## CD163 – Scavenger receptor cysteine-rich type 1 protein M130 in Sus scrofa [Q2VL90]

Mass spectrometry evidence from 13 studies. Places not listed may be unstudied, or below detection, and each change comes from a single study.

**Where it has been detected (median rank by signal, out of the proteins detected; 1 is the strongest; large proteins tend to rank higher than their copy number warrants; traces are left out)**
liver [no. 670 of 5600 (1 study)]
airway leukocytes [no. 540 of 2400 (1 study)]
proximal colon [no. 730 of 3500 (1 study)]
lung lower lobe [no. 740 of 3200 (1 study)]
lung upper lobe [no. 940 of 2900 (1 study)]
lung [no. 1400 of 6100 (1 study)]
lung [no. 1200 of 4600 (1 study)]
breast [no. 1100 of 2200 (1 study)]
fermented sausage (Sus scrofa with Lactococcus lactis) [no. 1200 of 1900 (1 study)]
granulosa cells [no. 2600 of 4300 (1 study)]
pancreas [no. 3400 of 6000 (1 study)]
endometrium [no. 3600 of 5100 (1 study)]
pituitary gland [no. 4200 of 6400 (1 study)]

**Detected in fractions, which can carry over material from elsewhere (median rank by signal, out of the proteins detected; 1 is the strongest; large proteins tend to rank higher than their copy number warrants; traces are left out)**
gastric parietal cells, stimulation-associated vesicles [no. 420 of 2400 (1 study)]
gastric parietal cells, tubulovesicles [no. 540 of 2400 (1 study)]

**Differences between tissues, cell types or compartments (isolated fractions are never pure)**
jejunum vs proximal colon, in gastrointestinal mucus of adult pig: 1.6x lower (n=3)